**Zymomonas mobilis aroB, 3-dehydroquinate synthase**

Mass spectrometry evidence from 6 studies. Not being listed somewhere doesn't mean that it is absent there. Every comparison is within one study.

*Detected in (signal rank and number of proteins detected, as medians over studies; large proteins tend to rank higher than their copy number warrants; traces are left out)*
- cultured cells  no. 210 of 1500 (6 studies, 120 to 240)

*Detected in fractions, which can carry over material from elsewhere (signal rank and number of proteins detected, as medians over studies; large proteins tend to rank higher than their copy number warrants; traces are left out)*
- cultured cells, culture medium  no. 200 of 1200 (1 study)

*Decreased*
- cellobiose-adapted growth vs glucose growth [cell pellets of Zymomonas mobilis ZM4 expressing Caulobacter crescentus glycosyl hydrolase GH3]: 1.7-fold (n=3)
- cellobiose-adapted growth vs glucose growth [extracellular fraction (culture supernatant) of Zymomonas mobilis ZM4 expressing Caulobacter crescentus glycosyl hydrolase GH3]: 2.1-fold (n=3)
- sucrose-adapted growth vs glucose growth [extracellular fraction (culture supernatant) of Zymomonas mobilis ZM4 expressing Caulobacter crescentus glycosyl hydrolase GH3]: 1.7-fold (n=3)
- 100% hydrolysate vs minimal medium [Zymomonas mobilis ZM4 cultures grown anaerobically]: 1.6-fold (n=3)